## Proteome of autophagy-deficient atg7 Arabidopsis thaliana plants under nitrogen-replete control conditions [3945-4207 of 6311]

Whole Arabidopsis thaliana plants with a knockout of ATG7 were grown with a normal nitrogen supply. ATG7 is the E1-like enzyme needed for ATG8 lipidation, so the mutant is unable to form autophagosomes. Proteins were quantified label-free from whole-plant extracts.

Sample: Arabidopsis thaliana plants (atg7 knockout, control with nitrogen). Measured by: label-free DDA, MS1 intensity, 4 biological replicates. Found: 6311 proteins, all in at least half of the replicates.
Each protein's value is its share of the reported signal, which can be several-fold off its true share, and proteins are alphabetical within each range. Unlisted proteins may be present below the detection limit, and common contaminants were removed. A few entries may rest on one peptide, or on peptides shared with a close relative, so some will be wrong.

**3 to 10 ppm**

| gene | protein name |
| --- | --- |
| 4CL4 | 4-coumarate--CoA ligase 4 |
| AAC3 | ADP,ATP carrier protein 3, mitochondrial |
| ABCB19 | ABC transporter B family member 19 |
| ABCG30 | ABC transporter G family member 30 |
| ACX1.2 | Putative peroxisomal acyl-coenzyme A oxidase 1.2 |
| AGD14 | Probable ADP-ribosylation factor GTPase-activating protein AGD14 |
| AGM2 | Arabinogalactan O-methyltransferase 2 |
| AIG2LC | AIG2-like protein C |
| AMC1 | Metacaspase-1 |
| AOC1 | Allene oxide cyclase 1, chloroplastic |
| AOC3 | Allene oxide cyclase 3, chloroplastic |
| APC7 | Anaphase-promoting complex subunit 7 |
| APL3 | Glucose-1-phosphate adenylyltransferase large subunit 3, chloroplastic |
| APXT | L-ascorbate peroxidase T, chloroplastic |
| ARAD1 | Probable arabinosyltransferase ARAD1 |
| At1g06060 | LisH and RanBPM domains containing protein |
| At1g11300 | G-type lectin S-receptor-like serine/threonine-protein kinase At1g11300 |
| At1g14170 | F7A19.25 protein |
| At1g15270 | Uncharacterized protein At1g15270 |
| At1g18720 | At1g18720/F6A14_17 |
| At1g21400 | 2-oxoisovalerate dehydrogenase subunit alpha 1, mitochondrial |
| At1g21660 | AT1G21660 protein |
| At1g23280 | Protein MAK16 homolog |
| At1g24610 | (thale cress) hypothetical protein |
| At1g26815 | FBD domain family |
| At1g28670 | GDSL esterase/lipase At1g28670 |
| At1g32160 | At1g32160/F3C3_6 |
| At1g35190 | Fe2OG dioxygenase domain-containing protein |
| At1g35220 | FAM91 carboxy-terminus protein |
| At1g42440 | At1g42440/F7F22_7 |
| At1g49140 | NADH dehydrogenase [ubiquinone] 1 beta subcomplex subunit 10-A |
| At1g53900 | Translation initiation factor eIF2B subunit alpha |
| At1g55980 | FAD/NAD(P)-binding oxidoreductase family protein |
| At1g58280 | Phosphoglycerate mutase-like protein 2 |
| At1g60730 | Probable aldo-keto reductase 5 |
| At1g62600 | Flavin-containing monooxygenase FMO GS-OX-like 4 |
| At1g66250 | Glucan endo-1,3-beta-glucosidase 2 |
| At1g74770 | Zinc finger protein BRUTUS-like At1g74770 |
| At1g76200 | NADH dehydrogenase [ubiquinone] 1 beta subcomplex subunit 2 |
| At1g78800 | Alpha-1,3/1,6-mannosyltransferase ALG2 |
| At2g01630 | Glucan endo-1,3-beta-glucosidase 3 |
| At2g03430 | Putative ankyrin |
| At2g04650 | KONJAC 2 |
| At2g16940 | CC1- LIKE SPLICING FACTOR |
| At2g18770 | Signal recognition particle receptor subunit beta |
| At2g23370 | Cyclin delta-3 |
| At2g23390 | Uncharacterized protein |
| At2g23820 | 5'-deoxynucleotidase |
| At2g30880 | Uncharacterized protein At2g30880 |
| At2g32600 | At2g32600/T26B15.16 |
| At2g44525 | NADH dehydrogenase [ubiquinone] 1 alpha subcomplex assembly factor 3 |
| At3g01790 | At1g01640 |
| At3g02900 | Low-density receptor-like protein |
| At3g05130 | Uncharacterized protein |
| At3g07640 | (thale cress) hypothetical protein |
| At3g07660 | Flocculation protein (DUF1296) |
| At3g09210 | plastid transcriptionally active 13 |
| At3g11402 | Cysteine/Histidine-rich C1 domain family protein |
| At3g18230 | Uncharacterized protein At3g18230 |
| At3g18410 | NADH dehydrogenase [ubiquinone] 1 beta subcomplex subunit 10-B |
| At3g25150 | AT3g25150/MJL12_9 |
| At3g25680 | SLH domain protein |
| At3g32930 | 6,7-dimethyl-8-ribityllumazine synthase |
| At3g54760 | RNA recognition motif-containing protein 1 |
| At3g55020 | Ypt/Rab-GAP domain of gyp1p superfamily protein |
| At3g59480 | Probable fructokinase-4 |
| At4g00560 | NAD(P)-binding Rossmann-fold superfamily protein |
| At4g08310 | AT4G08310 protein |
| At4g09750 | NAD(P)-binding Rossmann-fold superfamily protein |
| At4g12300 | cytochrome P450, family 706, subfamily A, polypeptide 4 |
| At4g14100 | Uncharacterized protein At4g14100 |
| At4g16180 | Uncharacterized protein |
| At4g18905 | Transducin/WD40 repeat-like superfamily protein |
| At4g22485 | Bifunctional inhibitor/lipid-transfer protein/seed storage 2S albumin superfamily protein |
| At4g25730 | tRNA methyltransferase 7b |
| At4g26210 | Copia-like retroelement pol polyprotein |
| At4g29590 | S-adenosyl-L-methionine-dependent methyltransferases superfamily protein |
| At4g30330 | PORCUPINE LIKE, Sm protein E2 |
| At4g31080 | LUNAPARK2.1, LUNAPARK2, LUNAPARK2.2, LUNAPARK A |
| At4g31890 | ARM repeat superfamily protein |
| At4g33110 | S-adenosyl-L-methionine-dependent methyltransferases superfamily protein |
| At4g33500 | Probable protein phosphatase 2C 62 |
| At4g37080 | (thale cress) hypothetical protein |
| At5g03905 | Iron-sulfur assembly protein IscA-like 2, mitochondrial |
| At5g08770 | Uncharacterized protein |
| At5g10070 | 18S rRNA aminocarboxypropyltransferase |
| At5g12190 | Splicing factor 3B subunit 6-like protein |
| At5g15810 | tRNA (guanine(26)-N(2))-dimethyltransferase 1 |
| At5g16730 | WEB family protein At5g16730, chloroplastic |
| AT5G17270.1 |  |
| At5g23920 | DUF7733 domain-containing protein |
| At5g26110 | non-specific serine/threonine protein kinase |
| At5g27390 | PsbP C-terminal domain-containing protein |
| At5g27760 | HYPOXIA-INDUCED GENE DOMAIN 2 |
| At5g27820 | (thale cress) hypothetical protein |
| At5g28350 | Quinoprotein amine dehydrogenase, beta chain-like RIC1-like guanyl-nucleotide exchange factor |
| AT5G37420.1 |  |
| At5g38940 | Germin-like protein subfamily 1 member 11 |
| AT5G39690.1 | NAC domain containing protein 93 |
| At5g41330 | BTB/POZ domain-containing protein At5g41330 |
| At5g45160 | Protein ROOT HAIR DEFECTIVE 3 homolog 2 |
| At5g48440 | FAD-dependent oxidoreductase domain-containing protein 1 |
| At5g49215 | Polygalacturonase Clade F 16 |
| At5g58100 | Transmembrane protein |
| At5g61220 | (thale cress) hypothetical protein |
| AT5G62350.1 |  |
| At5g64380 | fructose-bisphosphatase |
| At5g65490 | Protein ecdysoneless homolog |
| ATJ10 | Chaperone protein dnaJ 10 |
| AUXI1 | Auxilin-related protein 1 |
| AZI1 | pEARLI1-like lipid transfer protein 1 |
| BGLU46 | Beta-glucosidase 46 |
| BOLA2 | Protein BOLA2 |
| BON2 | Protein BONZAI 2 |
| BT1 | Adenine nucleotide transporter BT1, chloroplastic/mitochondrial |
| CAR8 | Protein C2-DOMAIN ABA-RELATED 8 |
| CCR4-1 | Carbon catabolite repressor protein 4 homolog 1 |
| CDKF-1 | Cyclin-dependent kinase F-1 |
| CESA3 | Cellulose synthase A catalytic subunit 3 [UDP-forming] |
| CM2 | Chorismate mutase 2 |
| COG1 | Conserved oligomeric Golgi complex subunit 1 |
| COG5 | Conserved oligomeric Golgi complex subunit 5 |
| COG7 | Conserved oligomeric Golgi complex subunit 7 |
| CpNIFS3 | Probable L-cysteine desulfhydrase, chloroplastic |
| CRK9 | Putative cysteine-rich receptor-like protein kinase 9 |
| CRRSP55 | Cysteine-rich repeat secretory protein 55 |
| CuAOgamma1 | Amine oxidase [copper-containing] gamma 1 |
| CYP708A2 | Cytochrome P450 708A2 |
| CYP89A9 | Cytochrome P450 89A9 |
| CYP97A3 | Protein LUTEIN DEFICIENT 5, chloroplastic |
| CYS7 | Cysteine proteinase inhibitor 7 |
| CYTC-2 | Cytochrome c-2 |
| DBR1 | Lariat debranching enzyme |
| DCR | BAHD acyltransferase DCR |
| DGR1 | Protein DUF642 L-GALACTONO-1,4-LACTONE-RESPONSIVE GENE 1 |
| DHFS | Dihydrofolate synthetase |
| DLD | D-lactate dehydrogenase [cytochrome], mitochondrial |
| DRT101 | Phosphoacetylglucosamine mutase |
| EIF4B1 | Eukaryotic translation initiation factor 4B1 |
| FER | Receptor-like protein kinase FERONIA |
| FIP37 | FKBP12-interacting protein of 37 kDa |
| FKBP16-1 | Peptidyl-prolyl cis-trans isomerase FKBP16-1, chloroplastic |
| FKBP17-2 | Peptidyl-prolyl cis-trans isomerase FKBP17-2, chloroplastic |
| FKBP20-1 | Peptidyl-prolyl cis-trans isomerase FKBP20-1 |
| FLS1 | Flavonol synthase/flavanone 3-hydroxylase |
| FLS3 | Flavonol synthase 3 |
| FTB | Protein farnesyltransferase subunit beta |
| FTSHI3 | Probable inactive ATP-dependent zinc metalloprotease FTSHI 3, chloroplastic |
| GASA4 | Gibberellin-regulated protein 4 |
| GCS2 | Alpha-glucosidase 2 |
| GN | ARF guanine-nucleotide exchange factor GNOM |
| GPAT9 | Glycerol-3-phosphate acyltransferase 9 |
| GSTU10 | Glutathione S-transferase U10 |
| HDA6 | Histone deacetylase 6 |
| HHT1 | Omega-hydroxypalmitate O-feruloyl transferase |
| HIR1 | Hypersensitive-induced response protein 1 |
| HIR2 | Hypersensitive-induced response protein 2 |
| HIT4 | Protein HEAT INTOLERANT 4 |
| HRD3A | ERAD-associated E3 ubiquitin-protein ligase component HRD3A |
| IP5P3 | Type IV inositol polyphosphate 5-phosphatase 3 |
| IPK | Isopentenyl phosphate kinase |
| IPT9 | tRNA dimethylallyltransferase 9 |
| JAL32 | Jacalin-related lectin 32 |
| JMJ21 | Lysine-specific demethylase JMJ21 |
| KCS9 | 3-ketoacyl-CoA synthase 9 |
| KEA1 | K(+) efflux antiporter 1, chloroplastic |
| KEG | E3 ubiquitin-protein ligase KEG |
| LACS1 | Long chain acyl-CoA synthetase 1 |
| LIS | U4/U6 small nuclear ribonucleoprotein PRP4-like protein |
| LPCAT2 | Lysophospholipid acyltransferase 2 |
| LSH3 | Protein LIGHT-DEPENDENT SHORT HYPOCOTYLS 3 |
| LSM6A | Sm-like protein LSM6A |
| MBS2 | Protein METHYLENE BLUE SENSITIVITY 2 |
| MCM2 | DNA replication licensing factor MCM2 |
| MCM7 | DNA replication licensing factor MCM7 |
| MEE23 | Monolignol oxidoreductase AtBBE-like 15 |
| MFDX2 | Adrenodoxin-like protein 2, mitochondrial |
| MIA40 | Mitochondrial intermembrane space import and assembly protein 40 homolog |
| MitHPPK/DHPS | Folate synthesis bifunctional protein, mitochondrial |
| MORF6 | Multiple organellar RNA editing factor 6, mitochondrial |
| MSL9 | Mechanosensitive ion channel protein 9 |
| MTV1 | Protein MODIFIED TRANSPORT TO THE VACUOLE 1 |
| ndhH | NAD(P)H-quinone oxidoreductase subunit H, chloroplastic |
| NOC3 | Nucleolar complex-associated protein 3 |
| NUDT6 | Nudix hydrolase 6 |
| ORRM2 | Organelle RRM domain-containing protein 2, mitochondrial |
| PAD4 | Lipase-like PAD4 |
| PAE1 | Proteasome subunit alpha type-5-A |
| PBC2 | Proteasome subunit beta type-3-B |
| PCAP2 | Plasma membrane-associated cation-binding protein 2 |
| PDIL5-1 | Protein disulfide-isomerase 5-1 |
| PEP7 | Elicitor peptide 7 |
| PER31 | Peroxidase 31 |
| PER38 | Peroxidase 38 |
| PEX11C | Peroxisomal membrane protein 11C |
| PEX19-1 | Peroxisome biogenesis protein 19-1 |
| PHB4 | Prohibitin-4, mitochondrial |
| PIMT1 | Protein-L-isoaspartate O-methyltransferase 1 |
| PMI1 | Protein PLASTID MOVEMENT IMPAIRED 1 |
| PORC | Protochlorophyllide reductase C, chloroplastic |
| PPRD2 | Polyprenal reductase 2 |
| PUX11 | Plant UBX domain-containing protein 11 |
| PXG4 | Probable peroxygenase 4 |
| PXN | Peroxisomal nicotinamide adenine dinucleotide carrier |
| QCR7-2 | Cytochrome b-c1 complex subunit 7-2, mitochondrial |
| RABF1 | Ras-related protein RABF1 |
| RAE1 | Protein RAE1 |
| REC3 | Protein REDUCED CHLOROPLAST COVERAGE 3 |
| RFC2 | Replication factor C subunit 2 |
| RGLG4 | E3 ubiquitin-protein ligase RGLG4 |
| RH29 | Putative DEAD-box ATP-dependent RNA helicase 29 |
| RHIP1 | RGS1-HXK1-interacting protein 1 |
| RLP54 | Receptor-like protein 54 |
| RMD5 | Protein RMD5 homolog |
| RPL13AD | Large ribosomal subunit protein uL13w |
| RPS17D | Small ribosomal subunit protein eS17w |
| RRP41 | Exosome complex component RRP41 homolog |
| RTNLB4 | Reticulon-like protein B4 |
| S-ACP-DES4 | Stearoyl-[acyl-carrier-protein] 9-desaturase 4, chloroplastic |
| SARD4 | Protein SAR DEFICIENT 4 |
| SBT4.12 | Subtilisin-like protease SBT4.12 |
| SCD1 | DENN domain and WD repeat-containing protein SCD1 |
| SCE1 | SUMO-conjugating enzyme SCE1 |
| SCL5 | Scarecrow-like protein 5 |
| SCPL46 | Serine carboxypeptidase-like 46 |
| SCYL2B | SCY1-like protein 2 B |
| SDH2-2 | Succinate dehydrogenase [ubiquinone] iron-sulfur subunit 2, mitochondrial |
| SE | Serrate RNA effector molecule |
| SIS3 | E3 ubiquitin-protein ligase SIS3 |
| SKIP | SNW/SKI-interacting protein |
| SMD1B | Small nuclear ribonucleoprotein SmD1b |
| SMD3A | Small nuclear ribonucleoprotein SmD3a |
| SNX2A | Sorting nexin 2A |
| SQS1 | Squalene synthase 1 |
| SRC2 | Protein SRC2 homolog |
| SRP14 | Signal recognition particle 14 kDa protein |
| STR11 | Rhodanese-like domain-containing protein 11, chloroplastic |
| STR9 | Rhodanese-like domain-containing protein 9, chloroplastic |
| SYP132 | Syntaxin-132 |
| SYP32 | Syntaxin-32 |
| TET3 | Tetraspanin-3 |
| TIC100 | Protein TIC 100 |
| TOM2AH2 | Tetraspanin-18 |
| TON2 | Probable serine/threonine-protein phosphatase 2A regulatory subunit B'' subunit TON2 |
| TOPP5 | Serine/threonine-protein phosphatase PP1 isozyme 5 |
| TPR2 | Topless-related protein 2 |
| TPS25 | Terpenoid synthase 25 |
| TRM112A | Multifunctional methyltransferase subunit TRM112 homolog A |
| UBC35 | Ubiquitin-conjugating enzyme E2 35 |
| UGLYAH | (S)-ureidoglycine aminohydrolase |
| UGT71C3 | UDP-glycosyltransferase 71C3 |
| UGT71C4 | Flavonol 3-O-glucosyltransferase UGT71C4 |
| UPF2 | Regulator of nonsense transcripts UPF2 |
| UXS1 | UDP-glucuronic acid decarboxylase 1 |
| VCL1 | Protein VACUOLELESS1 |
| VHA-a2 | V-type proton ATPase subunit a2 |
| VHA-d2 | V-type proton ATPase subunit d2 |
| VHA-E3 | V-type proton ATPase subunit E3 |
| VPS35B | Vacuolar protein sorting-associated protein 35B |
| WDR55 | WD repeat-containing protein 55 |
| XK1 | D-ribulose kinase |
| XRN3 | 5'-3' exoribonuclease 3 |
| Y3IP1 | Ycf3-interacting protein 1, chloroplastic |